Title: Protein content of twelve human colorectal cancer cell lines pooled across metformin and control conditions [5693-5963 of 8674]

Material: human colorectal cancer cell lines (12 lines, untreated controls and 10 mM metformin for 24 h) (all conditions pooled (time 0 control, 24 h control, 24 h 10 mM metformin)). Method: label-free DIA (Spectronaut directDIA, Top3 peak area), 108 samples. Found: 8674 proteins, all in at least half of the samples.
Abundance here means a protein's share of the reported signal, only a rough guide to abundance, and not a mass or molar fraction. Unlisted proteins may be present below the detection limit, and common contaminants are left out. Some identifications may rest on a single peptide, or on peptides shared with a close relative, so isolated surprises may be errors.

gene	description	abundance (ppm)	detected_in
ISCA1	Iron-sulfur cluster assembly 1 homolog, mitochondrial	15	108/108
FHOD1	FH1/FH2 domain-containing protein 1	15	108/108
CGAS	Cyclic GMP-AMP synthase	15	106/108
AKAP13	A-kinase anchor protein 13	15	108/108
ERF	ETS domain-containing transcription factor ERF	15	108/108
PUS7L	Pseudouridylate synthase PUS7L	15	107/108
BRMS1	Breast cancer metastasis-suppressor 1	15	107/108
B3GNT3	N-acetyllactosaminide beta-1,3-N-acetylglucosaminyltransferase 3	15	78/108
ABCG2	Broad substrate specificity ATP-binding cassette transporter ABCG2	15	103/108
TLK2	Serine/threonine-protein kinase tousled-like 2	15	108/108
SUDS3	Sin3 histone deacetylase corepressor complex component SDS3	15	108/108
EPM2AIP1	EPM2A-interacting protein 1	15	94/108
TDP1	Tyrosyl-DNA phosphodiesterase 1	15	108/108
RBM45	RNA-binding protein 45	15	108/108
MPHOSPH6	M-phase phosphoprotein 6	15	104/108
MRTFB	Myocardin-related transcription factor B	15	108/108
MRPL51	Large ribosomal subunit protein mL51	15	108/108
MORF4L2	Mortality factor 4-like protein 2	15	108/108
CIT	Citron Rho-interacting kinase	15	108/108
NDRG2	Protein NDRG2	15	100/108
DHX37	Probable ATP-dependent RNA helicase DHX37	15	108/108
CALCOCO2	Calcium-binding and coiled-coil domain-containing protein 2	15	108/108
PDE4D	3',5'-cyclic-AMP phosphodiesterase 4D	15	93/108
PPP1R3D	Protein phosphatase 1 regulatory subunit 3D	15	103/108
CIZ1	Cip1-interacting zinc finger protein	15	108/108
BRAF	Serine/threonine-protein kinase B-raf	15	108/108
IRAK1	Interleukin-1 receptor-associated kinase 1	15	108/108
SPECC1L	Cytospin-A	15	108/108
ZMYM2	Zinc finger MYM-type protein 2	15	107/108
RBM23	Probable RNA-binding protein 23	15	104/108
MAEA	E3 ubiquitin-protein transferase MAEA	15	108/108
BRD1	Bromodomain-containing protein 1	15	108/108
GORASP1	Golgi reassembly-stacking protein 1	15	104/108
ITGA7	Integrin alpha-7	14	58/108
RAD54B	DNA repair and recombination protein RAD54B	14	92/108
FAM20B	Glycosaminoglycan xylosylkinase	14	108/108
PLCG2	1-phosphatidylinositol 4,5-bisphosphate phosphodiesterase gamma-2	14	108/108
GCC2	GRIP and coiled-coil domain-containing protein 2	14	108/108
EEPD1	Endonuclease/exonuclease/phosphatase family domain-containing protein 1	14	104/108
SUPT20H	Transcription factor SPT20 homolog	14	107/108
RBM38	RNA-binding protein 38	14	107/108
WDR37	WD repeat-containing protein 37	14	108/108
TRAPPC13	Trafficking protein particle complex subunit 13	14	108/108
URB1	Nucleolar pre-ribosomal-associated protein 1	14	108/108
ZNF511	Zinc finger protein 511	14	107/108
UTRN	Utrophin	14	108/108
TM2D3	TM2 domain-containing protein 3	14	99/108
TRPM4	Transient receptor potential cation channel subfamily M member 4	14	108/108
EVI5	Ecotropic viral integration site 5 protein homolog	14	108/108
STRIP1	Striatin-interacting protein 1	14	108/108
TGIF1	Homeobox protein TGIF1	14	108/108
TRAF6	TNF receptor-associated factor 6	14	108/108
NAT1	Arylamine N-acetyltransferase 1	14	108/108
AP4S1	AP-4 complex subunit sigma-1	14	108/108
URGCP	Up-regulator of cell proliferation	14	108/108
PLPP1	Phospholipid phosphatase 1	14	94/108
CASP2	Caspase-2	14	108/108
NCOA7	Nuclear receptor coactivator 7	14	108/108
GLRX	Glutaredoxin-1	14	93/108
HIGD2A	HIG1 domain family member 2A, mitochondrial	14	79/108
TRIM14	Tripartite motif-containing protein 14	14	108/108
MCM3AP	Germinal-center associated nuclear protein	14	108/108
RFK	Riboflavin kinase	14	108/108
MAP3K7	Mitogen-activated protein kinase kinase kinase 7	14	108/108
VPS13A	Intermembrane lipid transfer protein VPS13A	14	108/108
NDE1	Nuclear distribution protein nudE homolog 1	14	108/108
RETREG2	Reticulophagy regulator 2	14	108/108
PNPLA8	Calcium-independent phospholipase A2-gamma	14	108/108
PIN1	Peptidyl-prolyl cis-trans isomerase NIMA-interacting 1	14	108/108
WAC	WW domain-containing adapter protein with coiled-coil	14	108/108
POLRMT	DNA-directed RNA polymerase, mitochondrial	14	107/108
FNBP1	Formin-binding protein 1	14	84/108
CYB5R4	Cytochrome b5 reductase 4	14	107/108
NEDD1	Protein NEDD1	14	108/108
PCYOX1L	Prenylcysteine oxidase 1-like	14	108/108
SPRYD7	SPRY domain-containing protein 7	14	108/108
TUSC3	Dolichyl-diphosphooligosaccharide--protein glycosyltransferase subunit TUSC3	14	104/108
PANK3	Pantothenate kinase 3	14	108/108
DOCK6	Dedicator of cytokinesis protein 6	14	108/108
B4GALT7	Beta-1,4-galactosyltransferase 7	14	108/108
MKLN1	Muskelin	14	108/108
BRI3	Membrane protein BRI3	14	84/108
VTI1A	Vesicle transport through interaction with t-SNAREs homolog 1A	14	107/108
PAK3	Serine/threonine-protein kinase PAK 3	14	102/108
ACYP2	Acylphosphatase-2	14	108/108
DHX33	ATP-dependent RNA helicase DHX33	14	108/108
JMJD7	Bifunctional peptidase and (3S)-lysyl hydroxylase JMJD7	14	106/108
TLCD3A	TLC domain-containing protein 3A	14	105/108
PPT2	Lysosomal thioesterase PPT2	14	100/108
MIEF1	Mitochondrial ribosome and complex I assembly factor AltMIEF1	14	108/108
PECR	Peroxisomal trans-2-enoyl-CoA reductase	14	107/108
DGCR8	Microprocessor complex subunit DGCR8	14	108/108
TRIM5	Tripartite motif-containing protein 5	14	107/108
COMP	Cartilage oligomeric matrix protein	14	101/108
YBEY	Endoribonuclease YbeY	14	99/108
EFNB2	Ephrin-B2	14	106/108
CHD7	Chromodomain-helicase-DNA-binding protein 7	14	108/108
ANO1	Anoctamin-1	14	92/108
NCS1	Neuronal calcium sensor 1	14	99/108
ZNF24	Zinc finger protein 24	14	108/108
SHFL	Shiftless antiviral inhibitor of ribosomal frameshifting protein	14	108/108
LATS1	Serine/threonine-protein kinase LATS1	14	104/108
ARHGAP35	Rho GTPase-activating protein 35	14	107/108
STEAP2	Metalloreductase STEAP2	14	102/108
ZC3HAV1L	Zinc finger CCCH-type antiviral protein 1-like	14	105/108
ARHGEF11	Rho guanine nucleotide exchange factor 11	14	108/108
MYO15B	Unconventional myosin-XVB	14	91/108
MAGI3	Membrane-associated guanylate kinase, WW and PDZ domain-containing protein 3	14	102/108
GMEB1	Glucocorticoid modulatory element-binding protein 1	14	107/108
MIDEAS	Mitotic deacetylase-associated SANT domain protein	14	103/108
RPUSD4	Pseudouridylate synthase RPUSD4, mitochondrial	14	106/108
WDR45	WD repeat domain phosphoinositide-interacting protein 4	14	108/108
TOR2A	Torsin-2A	14	104/108
NDUFAF5	Arginine-hydroxylase NDUFAF5, mitochondrial	14	108/108
SYNJ2	Synaptojanin-2	14	108/108
FOSL2	Fos-related antigen 2	14	104/108
TMEM63B	Mechanosensitive cation channel TMEM63B	14	108/108
DTX4	E3 ubiquitin-protein ligase DTX4	14	80/108
GXYLT1	Glucoside xylosyltransferase 1	14	108/108
TARBP1	tRNA (guanosine(18)-2'-O)-methyltransferase TARBP1	14	108/108
MEX3D	RNA-binding protein MEX3D	14	107/108
ANKRD22	Ankyrin repeat domain-containing protein 22	14	86/108
LMCD1	LIM and cysteine-rich domains protein 1	14	88/108
FIGNL1	Fidgetin-like protein 1	14	107/108
IER3IP1	Immediate early response 3-interacting protein 1	14	88/108
CBLB	E3 ubiquitin-protein ligase CBL-B	14	108/108
PHIP	PH-interacting protein	14	108/108
MBD1	Methyl-CpG-binding domain protein 1	14	108/108
STK35	Serine/threonine-protein kinase 35	14	90/108
LAMP3	Lysosome-associated membrane glycoprotein 3	14	68/108
RUSC1	AP-4 complex accessory subunit RUSC1	14	101/108
MCFD2	Multiple coagulation factor deficiency protein 2	14	99/108
ACTR8	Actin-related protein 8	14	108/108
TMEM45B	Transmembrane protein 45B	14	86/108
STAT5B	Signal transducer and activator of transcription 5B	14	108/108
NEDD9	Enhancer of filamentation 1	14	76/108
GRHL2	Grainyhead-like protein 2 homolog	14	99/108
TMEM256	Transmembrane protein 256	14	92/108
SCNM1	Sodium channel modifier 1	14	106/108
UBR2	E3 ubiquitin-protein ligase UBR2	14	108/108
STX4	Syntaxin-4	14	108/108
NHSL1	NHS-like protein 1	14	108/108
ARIH2	E3 ubiquitin-protein ligase ARIH2	14	108/108
AP4M1	AP-4 complex subunit mu-1	14	101/108
HDAC3	Histone deacetylase 3	14	108/108
SMG9	Nonsense-mediated mRNA decay factor SMG9	14	108/108
ZCCHC9	Zinc finger CCHC domain-containing protein 9	14	108/108
FAM168A	Protein FAM168A	14	91/108
BMP2K	BMP-2-inducible protein kinase	14	106/108
MAP2K7	Dual specificity mitogen-activated protein kinase kinase 7	14	105/108
PAK4	Serine/threonine-protein kinase PAK 4	14	108/108
TMEM147	BOS complex subunit TMEM147	14	107/108
CADPS	Calcium-dependent secretion activator 1	14	99/108
OASL	2'-5'-oligoadenylate synthase-like protein	14	89/108
TSPYL1	Testis-specific Y-encoded-like protein 1	14	104/108
HAUS4	HAUS augmin-like complex subunit 4	14	108/108
ARHGEF10	Rho guanine nucleotide exchange factor 10	14	97/108
UBE2F	NEDD8-conjugating enzyme UBE2F	14	103/108
TTPAL	Alpha-tocopherol transfer protein-like	14	108/108
PPP2R2D	Serine/threonine-protein phosphatase 2A 55 kDa regulatory subunit B delta isoform	14	105/108
ATN1	Atrophin-1	14	108/108
DCAF6	DDB1- and CUL4-associated factor 6	14	108/108
TRMT61B	tRNA (adenine(58)-N(1))-methyltransferase, mitochondrial	14	108/108
CCNL2	Cyclin-L2	14	102/108
INTS2	Integrator complex subunit 2	14	108/108
EPN3	Epsin-3	14	108/108
TMEM208	Transmembrane protein 208	14	71/108
PEX13	Peroxisomal membrane protein PEX13	14	107/108
DKK3	Dickkopf-related protein 3	14	99/108
CEP170	Centrosomal protein of 170 kDa	14	108/108
METTL15	12S rRNA N(4)-cytidine methyltransferase METTL15	14	108/108
SH3TC2	SH3 domain and tetratricopeptide repeat-containing protein 2	14	108/108
DMAC2L	ATP synthase subunit s, mitochondrial	14	108/108
TSR3	18S rRNA aminocarboxypropyltransferase	14	108/108
ARHGAP26	Rho GTPase-activating protein 26	14	106/108
CDK13	Cyclin-dependent kinase 13	14	108/108
TDRKH	Tudor and KH domain-containing protein	14	104/108
EXOG	Nuclease EXOG, mitochondrial	14	107/108
ZC2HC1A	Zinc finger C2HC domain-containing protein 1A	14	103/108
TAF4	Transcription initiation factor TFIID subunit 4	14	108/108
C2orf69	Mitochondrial protein C2orf69	14	107/108
COMMD7	COMM domain-containing protein 7	14	106/108
UQCRB	Cytochrome b-c1 complex subunit 7	14	105/108
NUFIP1	FMR1-interacting protein NUFIP1	14	106/108
KNOP1	Lysine-rich nucleolar protein 1	14	104/108
NLRX1	NLR family member X1	14	103/108
PRKAR2B	cAMP-dependent protein kinase type II-beta regulatory subunit	14	66/108
PTPN9	Tyrosine-protein phosphatase non-receptor type 9	14	108/108
CDYL	Chromodomain Y-like protein	14	108/108
FYCO1	FYVE and coiled-coil domain-containing protein 1	14	108/108
VPS54	Vacuolar protein sorting-associated protein 54	14	106/108
CEP131	Centrosomal protein of 131 kDa	14	108/108
MTERF4	Transcription termination factor 4, mitochondrial	14	107/108
MITD1	MIT domain-containing protein 1	14	108/108
MICAL3	[F-actin]-monooxygenase MICAL3	14	108/108
C1GALT1C1	C1GALT1-specific chaperone 1	14	107/108
IFIT2	Interferon-induced protein with tetratricopeptide repeats 2	14	91/108
SLC25A33	Solute carrier family 25 member 33	14	106/108
CDC45	Cell division control protein 45 homolog	14	108/108
SI	Sucrase-isomaltase, intestinal	14	64/108
FSAF1	40S small subunit processome assembly factor 1	14	103/108
VGLL4	Transcription cofactor vestigial-like protein 4	14	108/108
CLDN12	Claudin-12	14	106/108
CEP41	Centrosomal protein of 41 kDa	14	97/108
PPP1R37	Protein phosphatase 1 regulatory subunit 37	14	106/108
SCRN3	Secernin-3	14	108/108
TFDP1	Transcription factor Dp-1	14	107/108
TANK	TRAF family member-associated NF-kappa-B activator	14	108/108
RETSAT	All-trans-retinol 13,14-reductase	14	108/108
AHCTF1	Protein ELYS	14	108/108
RAB11FIP5	Rab11 family-interacting protein 5	13	108/108
BRMS1L	Breast cancer metastasis-suppressor 1-like protein	13	108/108
PEG10	Retrotransposon-derived protein PEG10	13	84/108
POLE2	DNA polymerase epsilon subunit 2	13	103/108
CDX1	Homeobox protein CDX-1	13	71/108
TMEM50A	Transmembrane protein 50A	13	108/108
UBE2B	Ubiquitin-conjugating enzyme E2 B	13	104/108
GPAT3	Glycerol-3-phosphate acyltransferase 3	13	103/108
SLC34A2	Sodium-dependent phosphate transport protein 2B	13	58/108
ATG2A	Autophagy-related protein 2 homolog A	13	108/108
PTTG1/PTTG2	Securin	13	98/108
MASTL	Serine/threonine-protein kinase greatwall	13	108/108
TMEM120A	Transmembrane protein 120A	13	107/108
AMFR	E3 ubiquitin-protein ligase AMFR	13	108/108
DCP1A	mRNA-decapping enzyme 1A	13	108/108
TMEM161A	Transmembrane protein 161A	13	107/108
SLC25A17	Peroxisomal membrane protein PMP34	13	108/108
BRD9	Bromodomain-containing protein 9	13	108/108
FAM169A	Soluble lamin-associated protein of 75 kDa	13	100/108
STOM	Stomatin	13	78/108
SRCAP	Helicase SRCAP	13	108/108
GSTT2/GSTT2B	Glutathione S-transferase theta-2	13	101/108
AFMID	Kynurenine formamidase	13	83/108
KLHL9	Kelch-like protein 9	13	104/108
LEPROT	Leptin receptor gene-related protein	13	108/108
ARL5B	ADP-ribosylation factor-like protein 5B	13	107/108
BICD1	Protein bicaudal D homolog 1	13	107/108
PHACTR4	Phosphatase and actin regulator 4	13	108/108
RALGAPA2	Ral GTPase-activating protein subunit alpha-2	13	108/108
EXOSC5	Exosome complex component RRP46	13	108/108
OMA1	Metalloendopeptidase OMA1, mitochondrial	13	108/108
MTMR12	Myotubularin-related protein 12	13	107/108
FCHSD2	F-BAR and double SH3 domains protein 2	13	65/108
TMEM222	Transmembrane protein 222	13	91/108
FBXO2	F-box only protein 2	13	87/108
LONP2	Lon protease homolog 2, peroxisomal	13	108/108
NGLY1	Peptide-N(4)-(N-acetyl-beta-glucosaminyl)asparagine amidase	13	108/108
RAD51	DNA repair protein RAD51 homolog 1	13	105/108
PFKFB3	6-phosphofructo-2-kinase/fructose-2,6-bisphosphatase 3	13	108/108
RFX5	DNA-binding protein RFX5	13	108/108
NCAPH2	Condensin-2 complex subunit H2	13	108/108
IQCB1	IQ calmodulin-binding motif-containing protein 1	13	105/108
XRN1	5'-3' exoribonuclease 1	13	108/108
KNL1	Outer kinetochore KNL1 complex subunit KNL1	13	108/108
COL5A2	Collagen alpha-2(V) chain	13	84/108
GTF2H1	General transcription factor IIH subunit 1	13	108/108
MFSD5	Molybdate-anion transporter	13	105/108
NGRN	Neugrin	13	108/108
RAB30	Ras-related protein Rab-30	13	107/108
AKT1	RAC-alpha serine/threonine-protein kinase	13	108/108
SEPTIN5	Septin-5	13	78/108
ACTR6	Actin-related protein 6	13	105/108
FER	Tyrosine-protein kinase Fer	13	97/108
DICER1	Endoribonuclease Dicer	13	108/108
PTPRA	Receptor-type tyrosine-protein phosphatase alpha	13	107/108
TMEM164	Transmembrane protein 164	13	108/108
PNPLA6	Patatin-like phospholipase domain-containing protein 6	13	108/108
PIK3CD	Phosphatidylinositol 4,5-bisphosphate 3-kinase catalytic subunit delta isoform	13	100/108
EOGT	EGF domain-specific O-linked N-acetylglucosamine transferase	13	107/108
SORBS2	Sorbin and SH3 domain-containing protein 2	13	94/108
TBC1D2	TBC1 domain family member 2A	13	108/108